ACAT2 Acetyl-CoA acetyltransferase, cytosolic, Homo sapiens (entries 1 to 296 of 1184)

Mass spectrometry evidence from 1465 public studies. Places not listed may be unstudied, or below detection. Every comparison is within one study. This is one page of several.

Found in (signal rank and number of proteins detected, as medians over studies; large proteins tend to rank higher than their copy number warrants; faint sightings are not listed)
* COR-L24 cells: rank 81 of 8500 (1 study)
* Mast97 cells: rank 93 of 8700 (1 study)
* Huh-7 Lunet cells: rank 52 of 2700 (1 study)
* neural stem cells: rank 100 of 8400 (2 studies, 93 to 110)
* intestinal organoid monolayers (Homo sapiens with microbial community): rank 100 of 6300 (1 study)
* MAST109 cells: rank 120 of 8700 (1 study)
* SU-DIPGXIII cells: rank 69 of 2600 (1 study)
* N/TERT keratinocytes: rank 120 of 4700 (1 study)
* intestinal epithelial cell monolayers: rank 140 of 5500 (1 study)
* Ewing sarcoma cells: rank 170 of 7300 (1 study)
* SCaBER cells: rank 150 of 5400 (1 study)
* IMR-90 cells: rank 180 of 7500 (1 study)
* CaOV3 cells: rank 170 of 5000 (1 study)
* iPSC-derived neurons: rank 200 of 6800 (6 studies, 140 to 500)
* pluripotent stem cell-derived neurons: rank 170 of 4100 (1 study)
* mature monocyte-derived dendritic cells (Homo sapiens with human herpesvirus 1): rank 170 of 3800 (1 study)
* bronchial epithelial cells (Homo sapiens with Severe acute respiratory syndrome coronavirus 2): rank 210 of 5400 (1 study)
* IMR-32 cells: rank 160 of 3200 (1 study)
* mature monocyte-derived dendritic cells: rank 180 of 3800 (1 study)
* GAMG cells: rank 240 of 7000 (2 studies, 96 to 390)
* bronchial epithelial cells (Homo sapiens with Severe acute respiratory syndrome-related coronavirus): rank 230 of 5400 (1 study)
* prostate tumor orthograft (Homo sapiens with Mus musculus): rank 170 of 3000 (1 study)
* OV81.2 cells: rank 270 of 7200 (1 study)
* LM3 cells: rank 240 of 5300 (1 study)
* WaGa cells (Homo sapiens with Merkel cell polyomavirus): rank 210 of 4200 (1 study)
* iPSC-derived midbrain dopaminergic neurons: rank 270 of 6800 (2 studies, 260 to 290)
* lymphoma cell lines: rank 320 of 9100 (1 study)
* LX-2 cells: rank 290 of 7300 (2 studies, 120 to 450)
* cortical organoids: rank 230 of 4800 (5 studies, 140 to 650)
* monocyte-derived mature dendritic cells (Homo sapiens with Human alphaherpesvirus 1): rank 210 of 3900 (1 study)
* HepAD38 cells: rank 220 of 4400 (1 study)
* H9 embryonic stem cells: rank 230 of 4600 (1 study)
* neural progenitor cells: rank 260 of 5700 (5 studies, 170 to 750)
* enteroids: rank 280 of 6300 (1 study)
* mature monocyte-derived dendritic cells (Homo sapiens with human herpesvirus 2): rank 220 of 3800 (1 study)
* MNT-1 cells: rank 270 of 5800 (2 studies, 240 to 300)
* Patu-T cells: rank 190 of 2800 (1 study)
* PeTa cells: rank 220 of 3700 (1 study)
* monocyte-derived mature dendritic cells (Homo sapiens with Human alphaherpesvirus 2): rank 230 of 3900 (1 study)
* germinal vesicle oocytes: rank 280 of 6000 (1 study)
* HBEC3-KT cells: rank 250 of 4600 (1 study)
* QBI-293 cells: rank 310 of 7000 (1 study)
* limbal epithelial stem cells: rank 240 of 4100 (1 study)
* pancreatic cancer cell lines: rank 230 of 3500 (1 study)
* monocyte-derived mature dendritic cells: rank 240 of 3900 (1 study)
* iPSC-derived cardiomyocyte differentiation culture: rank 260 of 4400 (1 study)
* 2-cell embryo: rank 310 of 6100 (1 study)
* HepG2 cells: rank 310 of 5800 (21 studies, middle half 180 to 410)
* lentoid bodies: rank 380 of 8700 (1 study)
* AC16 cells: rank 330 of 6500 (2 studies, 200 to 460)
* Ishikawa cells: rank 300 of 5400 (2 studies, 290 to 310)
* pancreatic stellate cells: rank 270 of 4200 (1 study)
* neural stem cell spheroids: rank 210 of 2600 (1 study)
* hESC-derived organoids: rank 360 of 7200 (1 study)
* iPSC-derived dopaminergic neurons: rank 410 of 8800 (1 study)
* iPSC-derived myoblasts: rank 330 of 5700 (1 study)
* urothelial cells (Homo sapiens with BK polyomavirus): rank 380 of 7500 (1 study)
* urothelial cells: rank 380 of 7500 (1 study)
* Merkel cell carcinoma xenograft tumor (Homo sapiens with Mus musculus): rank 460 of 11000 (1 study)
* double-positive cells: rank 340 of 5800 (1 study)
* JHOC-5 cells: rank 380 of 6900 (2 studies, 260 to 500)
* H226 cells: rank 260 of 3100 (1 study)
* JJN-3 cells: rank 440 of 8400 (1 study)
* CD8+ CAR-T cells: rank 390 of 6400 (1 study)
* liver: rank 330 of 4700 (20 studies, middle half 210 to 460)
* KCNR cells: rank 450 of 8700 (1 study)
* BEAS-2B cells: rank 240 of 2500 (3 studies, 200 to 1100)
* pancreatic duct-like organoids: rank 360 of 5200 (2 studies, 230 to 480)
* cortical neurons: rank 230 of 2200 (1 study)
* CD4+ CAR-T cells: rank 360 of 5100 (1 study)
* MOLT-4 cells: rank 380 of 5600 (2 studies, 360 to 410)
* microglia: rank 440 of 7200 (1 study)
* SW1463 cells: rank 480 of 8600 (1 study)
* SK-HEP-1 cells: rank 320 of 3600 (1 study)
* induced pluripotent stem cells: rank 440 of 7000 (20 studies, middle half 340 to 670)
* neurons: rank 400 of 5800 (1 study)
* NBL-S cells: rank 330 of 3900 (1 study)
* patient-derived glioblastoma cells: rank 340 of 4100 (1 study)
* SNU-423 cells: rank 440 of 6600 (1 study)
* Ramos cells: rank 360 of 4500 (5 studies, 220 to 520)
* HFFF-TERT fibroblasts (Homo sapiens with human cytomegalovirus): rank 420 of 5800 (1 study)
* RS4;11 cells: rank 420 of 5800 (1 study)
* NCI-H2030 cells: rank 420 of 5600 (2 studies, 360 to 480)
* iPSC-derived neural stem cells (Homo sapiens with Dengue virus): rank 220 of 1500 (1 study)
* HEK293T cells (Homo sapiens with Severe acute respiratory syndrome coronavirus 2): rank 400 of 5200 (1 study)
* trophectoderm-like cells: rank 520 of 8600 (1 study)
* prostate cancer organoids: rank 480 of 7100 (1 study)
* HEK293A cells: rank 380 of 4400 (1 study)
* SaOS-2 cells: rank 420 of 5400 (2 studies, 200 to 640)
* C3A cells: rank 340 of 3400 (1 study)
* keratinocytes: rank 360 of 4100 (6 studies, 130 to 1300)
* SNU-475 cells: rank 180 of 1000 (1 study)
* CHME3 cells: rank 360 of 3800 (1 study)
* cerebral organoids: rank 430 of 5400 (9 studies, middle half 260 to 730)
* oocytes: rank 260 of 1900 (1 study)
* hepatic progenitor cells: rank 340 of 3400 (1 study)
* cancer cell lines: rank 500 of 6900 (2 studies, 410 to 580)
* T24 cells: rank 400 of 4400 (4 studies, 180 to 1000)
* Expi293F cells: rank 350 of 3400 (1 study)
* Caco-2 cells: rank 410 of 4500 (7 studies, 96 to 720)
* Jurkat cells: rank 460 of 5600 (19 studies, middle half 290 to 590)
* HEL92.1.7 cells: rank 470 of 5800 (1 study)
* HMEC-1 cells: rank 360 of 3300 (1 study)
* iPSC-derived neural stem cells: rank 240 of 1500 (1 study)
* SET-2 cells: rank 480 of 5900 (1 study)
* DU145 cells: rank 490 of 6200 (2 studies, 330 to 650)
* hepatocytes: rank 370 of 3500 (7 studies, 260 to 740)
* LP-1 cells: rank 560 of 8100 (1 study)
* epidermis of skin equivalent: rank 380 of 3700 (1 study)
* SK-MEL-2 cells: rank 510 of 6600 (1 study)
* HT-1080 cells: rank 450 of 5000 (5 studies, 310 to 1700)
* KURAMOCHI cells: rank 450 of 5100 (1 study)
* blastocyst: rank 480 of 5800 (1 study)
* glioma stem cells: rank 530 of 7000 (3 studies, 460 to 2900)
* ventricular zone: rank 320 of 2600 (1 study)
* PL-21 cells: rank 490 of 5700 (1 study)
* HFE cells: rank 260 of 1700 (1 study)
* midbrain organoids: rank 430 of 4400 (2 studies, 190 to 660)
* Calu-3 cells (Homo sapiens with Severe acute respiratory syndrome coronavirus 2): rank 560 of 7400 (4 studies, 200 to 1600)
* colorectal cancer organoids: rank 440 of 4600 (4 studies, 360 to 1200)
* MV4-11 cells: rank 520 of 6300 (6 studies, 260 to 1600)
* CHLA-266 cells: rank 340 of 2700 (1 study)
* brain organoids (Homo sapiens with Oropouche virus): rank 470 of 5200 (1 study)
* LS174T cells: rank 450 of 4700 (2 studies, 240 to 660)
* primary hepatocytes: rank 460 of 4900 (3 studies, 340 to 500)
* UM-UC-3 cells: rank 420 of 4100 (2 studies, 330 to 520)
* HEK293 Flp-In cells: rank 610 of 8400 (1 study)
* PNT1A cells: rank 490 of 5300 (1 study)
* HPDE cells: rank 340 of 2500 (1 study)
* LUHMES cells: rank 460 of 4700 (2 studies, 340 to 580)
* iPSC-derived neuronal cells: rank 590 of 7600 (1 study)
* HUVEC-CS cells: rank 520 of 5900 (1 study)
* A673 cells: rank 520 of 5900 (2 studies, 460 to 590)
* neuroepithelial stem cells: rank 390 of 3200 (1 study)
* HEK293T cells: rank 500 of 5300 (46 studies, middle half 350 to 940)
* HK-2 cells (Homo sapiens with Severe acute respiratory syndrome coronavirus 2): rank 450 of 4300 (1 study)
* EGI-1 cells: rank 520 of 5800 (1 study)
* frontal lobe: rank 370 of 3000 (1 study)
* SK-N-BE(2)-C cells: rank 480 of 4700 (1 study)
* Hep3B2.1-7 cells: rank 570 of 6600 (1 study)
* KG-1 cells: rank 550 of 6000 (1 study)
* bronchial epithelial cells: rank 430 of 3700 (3 studies, 210 to 840)
* pancreatic β-like cell spheroids: rank 350 of 2400 (1 study)
* colon organoids: rank 420 of 3300 (3 studies, 160 to 470)
* 1321N1 cells: rank 750 of 11000 (1 study)
* induced neurons: rank 550 of 5900 (5 studies, 210 to 1000)
* DAOY cells: rank 560 of 5900 (2 studies, 440 to 670)
* Huh7 cells: rank 600 of 6900 (13 studies, middle half 530 to 900)
* organotypic epidermis: rank 590 of 6700 (1 study)
* dental pulp stem cells: rank 480 of 4400 (1 study)
* 293T cells: rank 540 of 5400 (2 studies, 370 to 700)
* LS180 cells: rank 760 of 11000 (1 study)
* differentiated neural progenitor cells: rank 570 of 5900 (1 study)
* medulla oblongata: rank 400 of 2900 (1 study)
* jejunal enteroids: rank 620 of 6700 (1 study)
* hepatocyte spheroids: rank 430 of 3200 (3 studies, 220 to 580)
* granulosa cells: rank 480 of 4000 (4 studies, 220 to 910)
* OKF6/TERT1 cells: rank 490 of 4100 (1 study)
* RPMI-8226 cells: rank 530 of 4900 (3 studies, 290 to 1400)
* monocyte-derived macrophages: rank 480 of 3900 (10 studies, middle half 380 to 1400)
* MDA-MB-468 cells: rank 570 of 5600 (5 studies, 260 to 970)
* HMy2.C1R cells: rank 670 of 7700 (1 study)
* CCRF-CEM cells: rank 470 of 3600 (1 study)
* cultured adipocytes: rank 600 of 6000 (1 study)
* 293T cells (Homo sapiens with Severe acute respiratory syndrome coronavirus 2): rank 680 of 7600 (1 study)
* BxPC-3 cells: rank 450 of 3300 (3 studies, 440 to 1100)
* AC16 cells (Homo sapiens with Severe acute respiratory syndrome coronavirus 2): rank 520 of 4400 (1 study)
* SH-SY5Y cells: rank 670 of 7100 (15 studies, middle half 550 to 1100)
* hippocampal graft (Homo sapiens with Mus musculus): rank 690 of 7600 (1 study)
* SW480 and SW620 cells: rank 480 of 3700 (1 study)
* NB4 cells: rank 560 of 4900 (2 studies, 240 to 880)
* HepaRG cells: rank 380 of 2200 (3 studies, 360 to 400)
* cortical plate: rank 420 of 2600 (1 study)
* colon goblet cells: rank 670 of 6800 (1 study)
* NUGC cells: rank 390 of 2200 (1 study)
* OE33 cells: rank 560 of 4600 (2 studies, 300 to 820)
* U1 cells (Homo sapiens with Human immunodeficiency virus 1): rank 660 of 6400 (1 study)
* RCC4 cells: rank 660 of 6300 (1 study)
* Huh7 cells (Homo sapiens with SARS coronavirus): rank 660 of 6500 (1 study)
* WM239A cells: rank 700 of 7200 (1 study)
* HEK293 cells: rank 620 of 5500 (52 studies, middle half 430 to 860)
* HK-2 cells: rank 570 of 4600 (2 studies, 470 to 660)
* embryonic stem cells: rank 700 of 7100 (6 studies, 490 to 820)
* semen: rank 300 of 1300 (2 studies, 290 to 310)
* Caco-2 cells (Homo sapiens with Severe acute respiratory syndrome coronavirus 2): rank 600 of 5100 (4 studies, 270 to 900)
* teratoma: rank 490 of 3400 (1 study)
* HGEK-16 gingival keratinocytes (Homo sapiens with Aggregatibacter aphrophilus with Aggregatibacter actinomycetemcomitans): rank 490 of 3300 (1 study)
* K562 cells: rank 660 of 5900 (23 studies, middle half 400 to 930)
* U937 cells: rank 640 of 5400 (6 studies, 510 to 1100)
* HSB-2 cells: rank 500 of 3300 (1 study)
* iPSC-derived neural stem cells (Homo sapiens with Zika virus): rank 340 of 1500 (1 study)
* iPS cells: rank 510 of 3400 (5 studies, 400 to 590)
* dermal microvascular endothelial cells: rank 720 of 6700 (2 studies, 150 to 1300)
* red blood cells: rank 200 of 490 (7 studies, 100 to 260)
* SKOV3-IP1 cells: rank 710 of 6300 (1 study)
* hCMEC/D3 cells: rank 670 of 5500 (2 studies, 660 to 680)
* HFF-1 cells: rank 620 of 4700 (4 studies, 310 to 1600)
* dorsolateral prefrontal cortex: rank 480 of 2800 (1 study)
* UT-7 cells: rank 690 of 5900 (1 study)
* NCI-H838 cells: rank 510 of 3100 (1 study)
* brown adipocytes: rank 500 of 3100 (1 study)
* SK-MEL-239 cells: rank 620 of 4700 (1 study)
* RD cells: rank 800 of 7700 (2 studies, 530 to 1100)
* iPSC-derived microglia: rank 630 of 4800 (4 studies, 460 to 780)
* SK-MEL-28 cells: rank 950 of 11000 (1 study)
* 22Rv1 cells: rank 650 of 5100 (9 studies, middle half 620 to 1200)
* iPSC-derived neural cells: rank 830 of 8300 (1 study)
* OPM-2 cells: rank 820 of 8100 (1 study)
* RT-112 cells: rank 460 of 2600 (2 studies, 320 to 610)
* Huh7 cells (Homo sapiens with Severe acute respiratory syndrome coronavirus 2): rank 700 of 5900 (2 studies, 640 to 770)
* HGEK-16 gingival keratinocytes (Homo sapiens with Aggregatibacter actinomycetemcomitans): rank 530 of 3300 (1 study)
* MO3.13 cells: rank 390 of 1800 (4 studies, 330 to 580)
* NT2 cells: rank 720 of 6100 (2 studies, 400 to 1000)
* iPSC-derived cortical neurons: rank 680 of 5500 (2 studies, 140 to 1200)
* lens: rank 270 of 880 (2 studies, 230 to 310)
* VCaP cells: rank 730 of 6300 (2 studies, 690 to 770)
* Calu-3 cells: rank 800 of 7400 (2 studies, 620 to 980)
* 786-O cells: rank 370 of 1600 (3 studies, 110 to 930)
* bladder cancer cell lines: rank 650 of 4900 (1 study)
* BLM cells: rank 820 of 7700 (1 study)
* transplanted colon organoids: rank 640 of 4700 (1 study)
* seminal plasma: rank 260 of 780 (1 study)
* CD34+ hematopoietic stem/progenitor cells: rank 780 of 7000 (1 study)
* MOLM-13 cells: rank 650 of 4800 (4 studies, 380 to 1200)
* SKM-1 cells: rank 720 of 6000 (1 study)
* T-REx-293 cells: rank 790 of 7100 (2 studies, 510 to 1100)
* cultured breast cell line: rank 790 of 6900 (1 study)
* brainstem organoids: rank 520 of 3000 (1 study)
* NCI-H292 cells: rank 730 of 6000 (1 study)
* Flp-In 293 cells: rank 830 of 7700 (1 study)
* C-28/I2 cells: rank 590 of 3800 (1 study)
* CuFi-5 cells: rank 580 of 3700 (1 study)
* MM6 cells: rank 740 of 5900 (1 study)
* brainstem: rank 610 of 4000 (1 study)
* EOL-1 cells: rank 740 of 5900 (1 study)
* bile: rank 430 of 2000 (2 studies, 390 to 470)
* kidney organoids: rank 600 of 3800 (2 studies, 380 to 810)
* entorhinal cortex: rank 670 of 4800 (1 study)
* A549-ACE2 cells: rank 730 of 5700 (3 studies, 450 to 1400)
* KG-1a cells: rank 750 of 6000 (1 study)
* iPSC-derived cardiac cells: rank 800 of 6800 (1 study)
* HPB-ALL cells: rank 550 of 3200 (1 study)
* GSC456 glioblastoma stem cells: rank 820 of 7000 (1 study)
* C1R cells: rank 460 of 2200 (1 study)
* iPSC-derived macrophages: rank 660 of 4500 (4 studies, 460 to 2100)
* SK-MEL-147 cells: rank 880 of 8000 (1 study)
* skull bone marrow: rank 650 of 4300 (1 study)
* brain microvascular endothelial cells: rank 690 of 4900 (5 studies, 580 to 1200)
* SCC13 cells: rank 660 of 4400 (1 study)
* follicular fluid: rank 310 of 980 (1 study)
* A549-ACE2 cells (Homo sapiens with Severe acute respiratory syndrome-related coronavirus): rank 750 of 5700 (1 study)
* Panc-1 cells: rank 750 of 5600 (8 studies, middle half 520 to 1300)
* hematopoietic stem cells: rank 590 of 3500 (1 study)
* HAP1 cells: rank 840 of 7000 (12 studies, middle half 670 to 920)
* WM-266-4 cells: rank 500 of 2500 (1 study)
* imBMEP-A cells: rank 600 of 3500 (1 study)
* SW480 cells: rank 810 of 6500 (9 studies, middle half 650 to 1600)
* MCF10A cells: rank 680 of 4500 (10 studies, middle half 430 to 840)
* ALL-SIL cells: rank 580 of 3300 (1 study)
* MDA-MB-415 cells: rank 640 of 4000 (1 study)
* KGN cells: rank 650 of 4100 (3 studies, 340 to 1000)
* HGEK-16 gingival keratinocytes (Homo sapiens with Aggregatibacter aphrophilus): rank 580 of 3300 (1 study)
* stem cell-derived islets: rank 690 of 4700 (1 study)
* pluripotent stem cells: rank 760 of 5600 (1 study)
* articular chondrocytes: rank 860 of 7200 (1 study)
* RD cells (Homo sapiens with Enterovirus A71): rank 520 of 2600 (1 study)
* A549-ACE2 cells (Homo sapiens with Severe acute respiratory syndrome coronavirus 2): rank 770 of 5700 (3 studies, 460 to 1400)
* JeKo-1 cells: rank 760 of 5500 (1 study)
* THP-1 cells (Homo sapiens with Semliki Forest virus): rank 720 of 4900 (1 study)
* liver sinusoidal endothelial cells: rank 850 of 6800 (1 study)
* skin-derived mast cells: rank 660 of 4100 (1 study)
* reticulocytes: rank 350 of 1200 (1 study)
* KARPAS-45 cells: rank 600 of 3400 (1 study)
* trophoblast stem cells: rank 750 of 5200 (2 studies, 560 to 930)
* MKL-1 cells (Homo sapiens with Merkel cell polyomavirus): rank 650 of 3900 (1 study)
* amygdala: rank 430 of 1700 (1 study)
* HPNE cells: rank 730 of 4900 (1 study)
* menstrual blood-derived mesenchymal stem cells: rank 370 of 1300 (1 study)
* placenta barrier model: rank 880 of 7000 (1 study)
* stem cell-derived cerebral organoids: rank 790 of 5600 (1 study)
* Huh1 cells: rank 810 of 5900 (2 studies, 400 to 1200)
* Huh7 xenograft tumor (Homo sapiens with Mus musculus): rank 710 of 4400 (1 study)
* A2780 cells: rank 830 of 6100 (4 studies, 470 to 1900)
* lymphoblastoid cells: rank 640 of 3600 (2 studies, 620 to 670)
* endothelial cells: rank 700 of 4300 (1 study)
* RPE1 cells: rank 660 of 3800 (4 studies, 540 to 710)
* telencephalic organoids: rank 820 of 5900 (1 study)
* BT12 cells: rank 520 of 2400 (1 study)
* naive T cells: rank 790 of 5400 (1 study)
* PLB-985 cells: rank 830 of 5900 (1 study)
* NCI-H1975 cells: rank 800 of 5500 (2 studies, 490 to 1100)
* DLD-1 cells: rank 700 of 4200 (8 studies, middle half 590 to 810)
* memory T cells: rank 810 of 5500 (1 study)
* GP2d cells: rank 860 of 6200 (1 study)
* HaCaT cells: rank 590 of 2900 (8 studies, middle half 450 to 1100)
* parietal cortex: rank 660 of 3700 (1 study)